**Free amino acids and related amines in lung of sedentary adult female F344 rats**

Lungs were taken from six-month-old female Fischer 344 rats that served as sedentary controls in an eight-week treadmill endurance-training study. Each day the controls spent 15 minutes on a stationary treadmill so that their handling matched the trained animals. Tissue powder was homogenized, deproteinized and analysed for free amino acids and related amines by targeted LC-MS/MS against isotope-labelled internal standards.

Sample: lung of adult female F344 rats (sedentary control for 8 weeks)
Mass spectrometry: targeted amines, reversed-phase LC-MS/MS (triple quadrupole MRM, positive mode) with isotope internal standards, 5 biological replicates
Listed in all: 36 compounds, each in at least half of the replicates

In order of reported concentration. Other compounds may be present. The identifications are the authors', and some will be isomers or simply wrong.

Rank,Name
1,Glycine
2,Taurine
3,Phosphoethanolamine
4,Glutamic acid
5,Glutamine
6,Alanine
7,Serine
8,Aspartic acid
9,Threonine
10,Leucine
11,Lysine
12,Arginine
13,Valine
14,Asparagine
15,Proline
16,Tyrosine
17,Phenylalanine
18,Isoleucine
19,Methionine
20,Ethanolamine
21,Histidine
22,Citrulline
23,Tryptophan
24,Hydroxyproline
25,beta-Alanine
26,2-Aminobutyric acid
27,Ornithine
28,Cysteine
29,Sarcosine
30,2-Aminoadipic acid
31,4-Aminobutyric acid
32,Anserine
33,Carnosine
34,3-Aminoisobutyric acid
35,Cystathionine
36,Hydroxylysine

Glycine and taurine lead the list, followed by phosphoethanolamine, glutamate and glutamine. Taurine is one of the most abundant free small molecules in many mammalian tissues, and phosphoethanolamine is an intermediate in phosphatidylethanolamine synthesis. Lung tissue holds a lot of blood, so some of these pools reflect plasma and blood cells as well as lung parenchyma.